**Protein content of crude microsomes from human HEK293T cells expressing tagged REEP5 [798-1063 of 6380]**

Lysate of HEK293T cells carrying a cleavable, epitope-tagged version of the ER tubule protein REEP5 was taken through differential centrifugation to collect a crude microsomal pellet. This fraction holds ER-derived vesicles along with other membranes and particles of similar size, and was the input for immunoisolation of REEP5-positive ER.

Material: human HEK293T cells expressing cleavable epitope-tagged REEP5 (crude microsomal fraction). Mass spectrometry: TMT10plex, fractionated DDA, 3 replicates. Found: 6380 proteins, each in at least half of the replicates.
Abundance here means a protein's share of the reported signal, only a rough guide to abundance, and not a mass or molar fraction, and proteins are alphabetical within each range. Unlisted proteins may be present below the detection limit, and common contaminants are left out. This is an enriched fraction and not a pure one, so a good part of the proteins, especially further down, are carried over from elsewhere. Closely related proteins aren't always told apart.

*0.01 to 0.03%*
ACACA, Acetyl-CoA carboxylase 1 [Q13085] — annotated in: cytoplasm and cytosol
ACTN1, Alpha-actinin-1 [P12814] — annotated in: cytoplasm and cytoskeleton
ACTR3, Actin-related protein 3 [P61158] — annotated in: cytoplasm and cytoskeleton
ADI1, Acireductone dioxygenase [Q9BV57] — annotated in: cytoplasm and nucleus
ADK, Adenosine kinase [P55263] — annotated in: nucleus and cytoplasm
AHCYL2, Adenosylhomocysteinase 3 [Q96HN2] — annotated in: cytoplasm and microsome
AIFM1, Apoptosis-inducing factor 1, mitochondrial [O95831] — annotated in: mitochondrion and cytoplasm
AIMP2, Aminoacyl tRNA synthase complex-interacting multifunctional protein 2 [Q13155] — annotated in: cytoplasm and cytosol
AK2, Adenylate kinase 2, mitochondrial [P54819] — annotated in: mitochondrion
AKAP12, A-kinase anchor protein 12 [Q02952] — annotated in: cytoplasm and cell cortex
AKAP8, A-kinase anchor protein 8 [O43823] — annotated in: nucleus and nucleolus
ALDH9A1, 4-trimethylaminobutyraldehyde dehydrogenase [P49189] — annotated in: cytoplasm and cytosol
AP1AR, AP-1 complex-associated regulatory protein [Q63HQ0] — annotated in: Golgi and late endosome
AP2A1, AP-2 complex subunit alpha-1 [O95782] — annotated in: cell membrane and membrane
AP2A2, AP-2 complex subunit alpha-2 [O94973] — annotated in: cell membrane and membrane
AP2M1, AP-2 complex subunit mu [Q96CW1] — annotated in: cell membrane and membrane
AP3B1, AP-3 complex subunit beta-1 [O00203] — annotated in: cytoplasmic vesicle and clathrin-coated vesicle membrane
API5, Apoptosis inhibitor 5 [Q9BZZ5] — annotated in: nucleus and cytoplasm
ATAD3A, ATPase family AAA domain-containing protein 3A [Q9NVI7] — annotated in: mitochondrion
ATAD3B, ATPase family AAA domain-containing protein 3B [Q5T9A4] — annotated in: mitochondrion
ATG9A, Autophagy-related protein 9A [Q7Z3C6] — annotated in: preautophagosomal structure membrane and cytoplasmic vesicle
ATL3, Atlastin-3 [Q6DD88] — annotated in: endoplasmic reticulum
ATP2B1, Plasma membrane calcium-transporting ATPase 1 [P20020] — annotated in: cell membrane and basolateral cell membrane
ATP5IF1, ATPase inhibitor, mitochondrial [Q9UII2] — annotated in: mitochondrion
ATP6V1A, V-type proton ATPase catalytic subunit A [P38606] — annotated in: cytoplasm and cytosol
ATXN2, Ataxin-2 [Q99700] — annotated in: cytoplasm
B4GAT1, Beta-1,4-glucuronyltransferase 1 [O43505] — annotated in: Golgi
BAZ1A, Bromodomain adjacent to zinc finger domain protein 1A [Q9NRL2] — annotated in: nucleus
BAZ1B, Tyrosine-protein kinase BAZ1B [Q9UIG0] — annotated in: nucleus
BLMH, Bleomycin hydrolase [Q13867] — annotated in: cytoplasm and cytoplasmic granule
BPNT2, Golgi-resident adenosine 3',5'-bisphosphate 3'-phosphatase [Q9NX62] — annotated in: Golgi
BZW2, eIF5-mimic protein 1 [Q9Y6E2] — annotated in: cytoplasm
CA2, Carbonic anhydrase 2 [P00918] — annotated in: cytoplasm and cell membrane
CAMK2D, Calcium/calmodulin-dependent protein kinase type II subunit delta [Q13557] — annotated in: cell membrane and sarcolemma
CAMK2G, Calcium/calmodulin-dependent protein kinase type II subunit gamma [Q13555] — annotated in: sarcoplasmic reticulum membrane
CAPRIN1, Caprin-1 [Q14444] — annotated in: cytoplasm and cytoplasmic ribonucleoprotein granule
CASC3, Protein CASC3 [O15234] — annotated in: cytoplasm and perinuclear region
CCAR2, Cell cycle and apoptosis regulator protein 2 [Q8N163] — annotated in: nucleus and cytoplasm
CCDC86, Coiled-coil domain-containing protein 86 [Q9H6F5] — annotated in: nucleus and chromosome
CDK11A, Cyclin-dependent kinase 11A [Q9UQ88] — annotated in: cytoplasm and nucleus
CDK5RAP3, CDK5 regulatory subunit-associated protein 3 [Q96JB5] — annotated in: endoplasmic reticulum and cytoplasm
CEBPZ, CCAAT/enhancer-binding protein zeta [Q03701] — annotated in: nucleus
CENPE, Centromere-associated protein E [Q02224] — annotated in: chromosome and centromere
CEP170, Centrosomal protein of 170 kDa [Q5SW79] — annotated in: cytoplasm and cytoskeleton
CFL1, Cofilin-1 [P23528] — annotated in: nucleus and cytoplasm
CHID1, Chitinase domain-containing protein 1 [Q9BWS9] — annotated in: secreted and lysosome
CHP1, Calcineurin B homologous protein 1 [Q99653] — annotated in: nucleus and cytoplasm
CLIC1, Chloride intracellular channel protein 1 [O00299] — annotated in: nucleus and cytoplasm
CLTA, Clathrin light chain A [P09496] — annotated in: cytoplasmic vesicle membrane and membrane
CLTCL1, Clathrin heavy chain 2 [P53675] — annotated in: cytoplasmic vesicle membrane and membrane
CNOT1, CCR4-NOT transcription complex subunit 1 [A5YKK6] — annotated in: cytoplasm and p-body
COPG1, Coatomer subunit gamma-1 [Q9Y678] — annotated in: cytoplasm and Golgi
CPD, Carboxypeptidase D [O75976] — annotated in: cell membrane
CPSF1, Cleavage and polyadenylation specificity factor subunit 1 [Q10570] — annotated in: nucleus and nucleoplasm
CRTAP, Cartilage-associated protein [O75718] — annotated in: secreted and extracellular space
CYB5R3, NADH-cytochrome b5 reductase 3 [P00387] — annotated in: endoplasmic reticulum and mitochondrion
CYFIP1, Cytoplasmic FMR1-interacting protein 1 [Q7L576] — annotated in: cytoplasm and perinuclear region
DHX57, Putative ATP-dependent RNA helicase DHX57 [Q6P158]
DIAPH1, Protein diaphanous homolog 1 [O60610] — annotated in: cell membrane and cell projection
DIMT1, Dimethyladenosine transferase [Q9UNQ2] — annotated in: nucleus and nucleoplasm
DNAJA1, DnaJ homolog subfamily A member 1 [P31689] — annotated in: membrane and cytoplasm
DNAJA2, DnaJ homolog subfamily A member 2 [O60884] — annotated in: membrane
DNAJB1, DnaJ homolog subfamily B member 1 [P25685] — annotated in: cytoplasm and nucleus
DNAJC9, DnaJ homolog subfamily C member 9 [Q8WXX5] — annotated in: nucleus and cytoplasm
DNMT1, DNA (cytosine-5)-methyltransferase 1 [P26358] — annotated in: nucleus
DOCK7, Dedicator of cytokinesis protein 7 [Q96N67] — annotated in: cell projection and axon
DYNC1LI1, Cytoplasmic dynein 1 light intermediate chain 1 [Q9Y6G9] — annotated in: cytoplasm and chromosome
EEA1, Early endosome antigen 1 [Q15075] — annotated in: cytoplasm and early endosome membrane
EFHD2, EF-hand domain-containing protein D2 [Q96C19] — annotated in: membrane raft
EIF3E, Eukaryotic translation initiation factor 3 subunit E [P60228] — annotated in: cytoplasm and nucleus
ELMOD2, ELMO domain-containing protein 2 [Q8IZ81]
EMC2, ER membrane protein complex subunit 2 [Q15006] — annotated in: endoplasmic reticulum
ERGIC1, Endoplasmic reticulum-Golgi intermediate compartment protein 1 [Q969X5] — annotated in: endoplasmic reticulum and Golgi
ERGIC3, Endoplasmic reticulum-Golgi intermediate compartment protein 3 [Q9Y282] — annotated in: endoplasmic reticulum and Golgi
ERLEC1, Endoplasmic reticulum lectin 1 [Q96DZ1] — annotated in: endoplasmic reticulum
ESD, S-formylglutathione hydrolase [P10768] — annotated in: cytoplasm and cytoplasmic vesicle
ESYT2, Extended synaptotagmin-2 [A0FGR8] — annotated in: cell membrane and endoplasmic reticulum
EXOC6, Exocyst complex component 6 [Q8TAG9] — annotated in: cytoplasm and perinuclear region
FAM114A2, Protein FAM114A2 [Q9NRY5]
FAM120A, Constitutive coactivator of PPAR-gamma-like protein 1 [Q9NZB2] — annotated in: cytoplasm and cell membrane
FAM3C, Protein FAM3C [Q92520] — annotated in: secreted and cytoplasmic vesicle
FKBP10, Peptidyl-prolyl cis-trans isomerase FKBP10 [Q96AY3] — annotated in: endoplasmic reticulum
FLOT1, Flotillin-1 [O75955] — annotated in: cell membrane and endosome
G6PD, Glucose-6-phosphate 1-dehydrogenase [P11413] — annotated in: cytoplasm and cytosol
GEMIN2, Gem-associated protein 2 [O14893] — annotated in: nucleus and gem
GET3, ATPase GET3 [O43681] — annotated in: cytoplasm and endoplasmic reticulum
GFPT1, Glutamine--fructose-6-phosphate aminotransferase [isomerizing] 1 [Q06210]
GLOD4, Glyoxalase domain-containing protein 4 [Q9HC38] — annotated in: mitochondrion
GLRX3, Glutaredoxin-3 [O76003] — annotated in: cytoplasm and cytosol
GLUD1, Glutamate dehydrogenase 1, mitochondrial [P00367] — annotated in: mitochondrion and endoplasmic reticulum
GOLM1, Golgi membrane protein 1 [Q8NBJ4] — annotated in: Golgi
GOT2, Aspartate aminotransferase, mitochondrial [P00505] — annotated in: mitochondrion and cell membrane
GRB2, Growth factor receptor-bound protein 2 [P62993] — annotated in: nucleus and cytoplasm
GRWD1, Glutamate-rich WD repeat-containing protein 1 [Q9BQ67] — annotated in: nucleus and nucleolus
HADH, Hydroxyacyl-coenzyme A dehydrogenase, mitochondrial [Q16836] — annotated in: mitochondrion
HADHB, Trifunctional enzyme subunit beta, mitochondrial [P55084] — annotated in: mitochondrion and endoplasmic reticulum
HARS1, Histidine--tRNA ligase, cytoplasmic [P12081] — annotated in: cytoplasm
HDAC1, Histone deacetylase 1 [Q13547] — annotated in: nucleus
HDAC2, Histone deacetylase 2 [Q92769] — annotated in: nucleus and cytoplasm
HECTD1, E3 ubiquitin-protein ligase HECTD1 [Q9ULT8]
HMGCS1, Hydroxymethylglutaryl-CoA synthase, cytoplasmic [Q01581] — annotated in: cytoplasm
HNRNPF, Heterogeneous nuclear ribonucleoprotein F [P52597] — annotated in: nucleus and nucleoplasm
HPRT1, Hypoxanthine-guanine phosphoribosyltransferase [P00492] — annotated in: cytoplasm
HRAS, GTPase HRas [P01112] — annotated in: cell membrane and Golgi
IK, Protein Red [Q13123] — annotated in: nucleus and nucleoplasm
IPO9, Importin-9 [Q96P70] — annotated in: cytoplasm and nucleus
IRS4, Insulin receptor substrate 4 [O14654] — annotated in: cell membrane
KHDRBS1, KH domain-containing, RNA-binding, signal transduction-associated protein 1 [Q07666] — annotated in: nucleus and cytoplasm
KHSRP, Far upstream element-binding protein 2 [Q92945] — annotated in: nucleus and cytoplasm
KIDINS220, Kinase D-interacting substrate of 220 kDa [Q9ULH0] — annotated in: membrane and late endosome
KIF11, Kinesin-like protein KIF11 [P52732] — annotated in: cytoplasm and cytoskeleton
KLC1, Kinesin light chain 1 [Q07866] — annotated in: cell projection and growth cone
KPNA4, Importin subunit alpha-3 [O00629] — annotated in: cytoplasm and nucleus
KRR1, KRR1 small subunit processome component homolog [Q13601] — annotated in: nucleus and nucleolus
LAMB1, Laminin subunit beta-1 [P07942] — annotated in: secreted and extracellular space
LARP1B, La-related protein 1B [Q659C4]
LMNA, Prelamin-A/C [P02545] — annotated in: nucleus and nucleoplasm
LNPEP, Leucyl-cystinyl aminopeptidase [Q9UIQ6] — annotated in: cell membrane and secreted
LNPK, Endoplasmic reticulum junction formation protein lunapark [Q9C0E8] — annotated in: endoplasmic reticulum
LRRC47, Leucine-rich repeat-containing protein 47 [Q8N1G4]
LTV1, Protein LTV1 homolog [Q96GA3] — annotated in: cytoplasm
LUC7L2, Putative RNA-binding protein Luc7-like 2 [Q9Y383] — annotated in: nucleus and nucleoplasm
LUC7L3, Luc7-like protein 3 [O95232] — annotated in: nucleus
LYN, Tyrosine-protein kinase Lyn [P07948] — annotated in: cell membrane and nucleus
MACF1, Microtubule-actin cross-linking factor 1, isoforms 1/2/3/4/5 [Q9UPN3] — annotated in: cytoplasm and cytoskeleton
MAGT1, Dolichyl-diphosphooligosaccharide--protein glycosyltransferase subunit MAGT1 [Q9H0U3] — annotated in: cell membrane and endoplasmic reticulum
MAP4, Microtubule-associated protein 4 [P27816] — annotated in: cytoplasm and cytoskeleton
MAPRE1, Microtubule-associated protein RP/EB family member 1 [Q15691] — annotated in: cytoplasm and cytoskeleton
MCM5, DNA replication licensing factor MCM5 [P33992] — annotated in: nucleus and chromosome
MED4, Mediator of RNA polymerase II transcription subunit 4 [Q9NPJ6] — annotated in: nucleus
MESD, LRP chaperone MESD [Q14696] — annotated in: endoplasmic reticulum
MSH2, DNA mismatch repair protein Msh2 [P43246] — annotated in: nucleus and chromosome
MTA1, Metastasis-associated protein MTA1 [Q13330] — annotated in: nucleus and cytoplasm
MTCH1, Mitochondrial carrier homolog 1 [Q9NZJ7] — annotated in: mitochondrion
MYL6, Myosin light polypeptide 6 [P60660]
MYO18A, Unconventional myosin-XVIIIa [Q92614] — annotated in: Golgi and cytoplasm
NAA50, N-alpha-acetyltransferase 50 [Q9GZZ1] — annotated in: cytoplasm and nucleus
NCAPG, Condensin complex subunit 3 [Q9BPX3] — annotated in: nucleus and cytoplasm
NDC1, Nucleoporin NDC1 [Q9BTX1] — annotated in: nucleus and nuclear pore complex
NIFK, MKI67 FHA domain-interacting nucleolar phosphoprotein [Q9BYG3] — annotated in: nucleus and nucleolus
NUCB2, Nucleobindin-2 [P80303] — annotated in: Golgi and membrane
NUDT12, NAD-capped RNA hydrolase NUDT12 [Q9BQG2] — annotated in: cytoplasm and peroxisome
NUP155, Nuclear pore complex protein Nup155 [O75694] — annotated in: nucleus and nuclear pore complex
NUP210, Nuclear pore membrane glycoprotein 210 [Q8TEM1] — annotated in: nucleus and nuclear pore complex
NVL, Nuclear valosin-containing protein-like [O15381] — annotated in: nucleus and nucleoplasm
OBI1, ORC ubiquitin ligase 1 [Q5W0B1] — annotated in: chromosome
ODR4, Protein odr-4 homolog [Q5SWX8] — annotated in: membrane
OLA1, Obg-like ATPase 1 [Q9NTK5] — annotated in: cytoplasm and nucleus
P4HA2, Prolyl 4-hydroxylase subunit alpha-2 [O15460] — annotated in: endoplasmic reticulum
PACSIN2, Protein kinase C and casein kinase substrate in neurons protein 2 [Q9UNF0] — annotated in: cytoplasm and cytoskeleton
PARK7, Parkinson disease protein 7 [Q99497] — annotated in: cell membrane and cytoplasm
PCYOX1, Prenylcysteine oxidase 1 [Q9UHG3] — annotated in: lysosome
PDCL3, Phosducin-like protein 3 [Q9H2J4] — annotated in: cytoplasm and perinuclear region
PFKM, ATP-dependent 6-phosphofructokinase, muscle type [P08237] — annotated in: cytoplasm
PGAM1, Phosphoglycerate mutase 1 [P18669]
PGRMC1, Membrane-associated progesterone receptor component 1 [O00264] — annotated in: microsome membrane and smooth endoplasmic reticulum membrane
PHAX, Phosphorylated adapter RNA export protein [Q9H814] — annotated in: nucleus and nucleoplasm
PITPNB, Phosphatidylinositol transfer protein beta isoform [P48739] — annotated in: Golgi and endoplasmic reticulum
PLOD1, Procollagen-lysine,2-oxoglutarate 5-dioxygenase 1 [Q02809] — annotated in: rough endoplasmic reticulum membrane
PLOD2, Procollagen-lysine,2-oxoglutarate 5-dioxygenase 2 [O00469] — annotated in: rough endoplasmic reticulum membrane
PLOD3, Multifunctional procollagen lysine hydroxylase and glycosyltransferase LH3 [O60568] — annotated in: rough endoplasmic reticulum and endoplasmic reticulum
PLRG1, Pleiotropic regulator 1 [O43660] — annotated in: nucleus
POGLUT2, Protein O-glucosyltransferase 2 [Q6UW63] — annotated in: endoplasmic reticulum
POGLUT3, Protein O-glucosyltransferase 3 [Q7Z4H8] — annotated in: endoplasmic reticulum
POLR1A, DNA-directed RNA polymerase I subunit RPA1 [O95602] — annotated in: nucleus and nucleolus
POLR2A, DNA-directed RNA polymerase II subunit RPB1 [P24928] — annotated in: nucleus and cytoplasm
POLR3A, DNA-directed RNA polymerase III subunit RPC1 [O14802] — annotated in: nucleus and cytoplasm
POM121, Nuclear envelope pore membrane protein POM 121 [Q96HA1] — annotated in: nucleus and nuclear pore complex
POM121C, Nuclear envelope pore membrane protein POM 121C [A8CG34] — annotated in: nucleus and nuclear pore complex
PPHLN1, Periphilin-1 [Q8NEY8] — annotated in: nucleus and cytoplasm
PPIC, Peptidyl-prolyl cis-trans isomerase C [P45877] — annotated in: cytoplasm
PPIL4, Peptidyl-prolyl cis-trans isomerase-like 4 [Q8WUA2] — annotated in: nucleus
PPP2R2A, Serine/threonine-protein phosphatase 2A 55 kDa regulatory subunit B alpha isoform [P63151]
PPP2R2D, Serine/threonine-protein phosphatase 2A 55 kDa regulatory subunit B delta isoform [Q66LE6] — annotated in: cytoplasm
PPP5C, Serine/threonine-protein phosphatase 5 [P53041] — annotated in: nucleus and cytoplasm
PRKCD, Protein kinase C delta type [Q05655] — annotated in: cytoplasm and perinuclear region
PRKRA, Interferon-inducible double-stranded RNA-dependent protein kinase activator A [O75569] — annotated in: cytoplasm and perinuclear region
PRPF3, U4/U6 small nuclear ribonucleoprotein Prp3 [O43395] — annotated in: nucleus
PRPF40A, Pre-mRNA-processing factor 40 homolog A [O75400] — annotated in: nucleus
PRXL2A, Peroxiredoxin-like 2A [Q9BRX8] — annotated in: cytoplasm and secreted
PSIP1, PC4 and SFRS1-interacting protein [O75475] — annotated in: nucleus
PSMA5, Proteasome subunit alpha type-5 [P28066] — annotated in: cytoplasm and nucleus
PSMC6, 26S proteasome regulatory subunit 10B [P62333] — annotated in: cytoplasm and nucleus
PSMD14, 26S proteasome non-ATPase regulatory subunit 14 [O00487]
PSMD4, 26S proteasome non-ATPase regulatory subunit 4 [P55036]
PSME3, Proteasome activator complex subunit 3 [P61289] — annotated in: nucleus and cytoplasm
PTBP3, Polypyrimidine tract-binding protein 3 [O95758]
PUM2, Pumilio homolog 2 [Q8TB72] — annotated in: cytoplasm and cytoplasmic granule
RAB15, Ras-related protein Rab-15 [P59190] — annotated in: cell membrane
RAB18, Ras-related protein Rab-18 [Q9NP72] — annotated in: endoplasmic reticulum and Golgi
RAB39B, Ras-related protein Rab-39B [Q96DA2] — annotated in: cell membrane and cytoplasmic vesicle membrane
RAD23B, UV excision repair protein RAD23 homolog B [P54727] — annotated in: nucleus and cytoplasm
RAD50, DNA repair protein RAD50 [Q92878] — annotated in: nucleus and chromosome
RALA, Ras-related protein Ral-A [P11233] — annotated in: cell membrane and cleavage furrow
RBM19, Probable RNA-binding protein 19 [Q9Y4C8] — annotated in: nucleus and nucleolus
RBM22, Pre-mRNA-splicing factor RBM22 [Q9NW64] — annotated in: nucleus and cytoplasm
RBM6, RNA-binding protein 6 [P78332] — annotated in: nucleus
RBMXL1, RNA binding motif protein, X-linked-like-1 [Q96E39] — annotated in: nucleus
RNF20, E3 ubiquitin-protein ligase BRE1A [Q5VTR2] — annotated in: nucleus
RPL22, Large ribosomal subunit protein eL22 [P35268] — annotated in: cytoplasm
RPL3L, Ribosomal protein uL3-like [Q92901]
RPS12, Small ribosomal subunit protein eS12 [P25398] — annotated in: cytoplasm and nucleus
RPS25, Small ribosomal subunit protein eS25 [P62851] — annotated in: cytoplasm
RPS27A, Ubiquitin-ribosomal protein eS31 fusion protein [P62979] — annotated in: cytoplasm and nucleus
RPS6KA3, Ribosomal protein S6 kinase alpha-3 [P51812] — annotated in: nucleus and cytoplasm
RTN4, Reticulon-4 [Q9NQC3] — annotated in: endoplasmic reticulum and cell membrane
SARS1, Serine--tRNA ligase, cytoplasmic [P49591] — annotated in: cytoplasm and nucleus
SCAMP3, Secretory carrier-associated membrane protein 3 [O14828] — annotated in: membrane
SCFD1, Sec1 family domain-containing protein 1 [Q8WVM8] — annotated in: cytoplasm and endoplasmic reticulum
SDAD1, Protein SDA1 homolog [Q9NVU7] — annotated in: nucleus and nucleolus
SDF4, 45 kDa calcium-binding protein [Q9BRK5] — annotated in: Golgi and cytoplasm
SEC23A, Protein transport protein Sec23A [Q15436] — annotated in: cytoplasmic vesicle and copii-coated vesicle membrane
SEL1L, Protein sel-1 homolog 1 [Q9UBV2] — annotated in: endoplasmic reticulum
SEPTIN6, Septin-6 [Q14141] — annotated in: cytoplasm and cytoskeleton
SETD2, Histone-lysine N-methyltransferase SETD2 [Q9BYW2] — annotated in: nucleus and chromosome
SF3B4, Splicing factor 3B subunit 4 [Q15427] — annotated in: nucleus
SLC16A1, Monocarboxylate transporter 1 [P53985] — annotated in: cell membrane and basolateral cell membrane
SLC25A13, Electrogenic aspartate/glutamate antiporter SLC25A13, mitochondrial [Q9UJS0] — annotated in: mitochondrion
SLC4A1AP, Kanadaptin [Q9BWU0] — annotated in: nucleus and cytoplasm
SLK, STE20-like serine/threonine-protein kinase [Q9H2G2] — annotated in: cytoplasm
SMARCA4, SWI/SNF-related matrix-associated actin-dependent regulator of chromatin subfamily A member 4 [P51532] — annotated in: nucleus
SMU1, WD40 repeat-containing protein SMU1 [Q2TAY7] — annotated in: cytoplasm and nucleus
SNRPD3, Small nuclear ribonucleoprotein Sm D3 [P62318] — annotated in: cytoplasm and cytosol
SNW1, SNW domain-containing protein 1 [Q13573] — annotated in: nucleus
SNX6, Sorting nexin-6 [Q9UNH7] — annotated in: early endosome and early endosome membrane
SPCS3, Signal peptidase complex subunit 3 [P61009] — annotated in: endoplasmic reticulum
SPEN, Msx2-interacting protein [Q96T58] — annotated in: nucleus
SPTBN2, Spectrin beta chain, non-erythrocytic 2 [O15020] — annotated in: cytoplasm and cytoskeleton
SRM, Spermidine synthase [P19623]
SRP68, Signal recognition particle subunit SRP68 [Q9UHB9] — annotated in: cytoplasm and nucleus
SRSF12, Serine/arginine-rich splicing factor 12 [Q8WXF0] — annotated in: nucleus
SSRP1, FACT complex subunit SSRP1 [Q08945] — annotated in: nucleus and nucleolus
SYMPK, Symplekin [Q92797] — annotated in: cytoplasm and cytoskeleton
TEX10, Testis-expressed protein 10 [Q9NXF1] — annotated in: nucleus and nucleoplasm
TMEM109, Voltage-gated monoatomic cation channel TMEM109 [Q9BVC6] — annotated in: nucleus and endoplasmic reticulum
TMPO, Lamina-associated polypeptide 2, isoform alpha [P42166] — annotated in: nucleus and chromosome
TNPO2, Transportin-2 [O14787] — annotated in: cytoplasm and nucleus
TOR1AIP1, Torsin-1A-interacting protein 1 [Q5JTV8] — annotated in: nucleus
TP53BP1, TP53-binding protein 1 [Q12888] — annotated in: nucleus and chromosome
TPM3, Tropomyosin alpha-3 chain [P06753] — annotated in: cytoplasm and cytoskeleton
TPM4, Tropomyosin alpha-4 chain [P67936] — annotated in: cytoplasm and cytoskeleton
TRA2B, Transformer-2 protein homolog beta [P62995] — annotated in: nucleus
TSN, Translin [Q15631] — annotated in: cytoplasm and nucleus
TXLNA, Alpha-taxilin [P40222]
TXN, Thioredoxin [P10599] — annotated in: nucleus and cytoplasm
UQCRC1, Cytochrome b-c1 complex subunit 1, mitochondrial [P31930] — annotated in: mitochondrion
UQCRFS1, Cytochrome b-c1 complex subunit Rieske, mitochondrial [P47985] — annotated in: mitochondrion
URB2, Unhealthy ribosome biogenesis protein 2 homolog [Q14146] — annotated in: nucleus and nucleolus
USO1, General vesicular transport factor p115 [O60763] — annotated in: cytoplasm and cytosol
USP14, Ubiquitin carboxyl-terminal hydrolase 14 [P54578] — annotated in: cytoplasm and cell membrane
USP39, Ubiquitin carboxyl-terminal hydrolase 39 [Q53GS9] — annotated in: nucleus
USP9Y, Ubiquitin carboxyl-terminal hydrolase 9Y [O00507]
UTP14A, U3 small nucleolar RNA-associated protein 14 homolog A [Q9BVJ6] — annotated in: nucleus and nucleolus
UTRN, Utrophin [P46939] — annotated in: postsynaptic cell membrane and cytoplasm
VPS35, Vacuolar protein sorting-associated protein 35 [Q96QK1] — annotated in: cytoplasm and membrane
VRK1, Serine/threonine-protein kinase VRK1 [Q99986] — annotated in: nucleus and cytoplasm
WBP11, WW domain-binding protein 11 [Q9Y2W2] — annotated in: nucleus and cytoplasm
WDR1, WD repeat-containing protein 1 [O75083] — annotated in: cytoplasm and cytoskeleton
WDR36, WD repeat-containing protein 36 [Q8NI36] — annotated in: nucleus and nucleolus
WLS, Protein wntless homolog [Q5T9L3] — annotated in: Golgi and cytoplasmic vesicle membrane
XAB2, Pre-mRNA-splicing factor SYF1 [Q9HCS7] — annotated in: nucleus
YLPM1, YLP motif-containing protein 1 [P49750] — annotated in: nucleus
ZBTB11, Zinc finger and BTB domain-containing protein 11 [O95625] — annotated in: nucleus and nucleolus
ZC3H11A, Zinc finger CCCH domain-containing protein 11A [O75152] — annotated in: nucleus
ZFR, Zinc finger RNA-binding protein [Q96KR1] — annotated in: nucleus and cytoplasm
ZNF512, Zinc finger protein 512 [Q96ME7] — annotated in: nucleus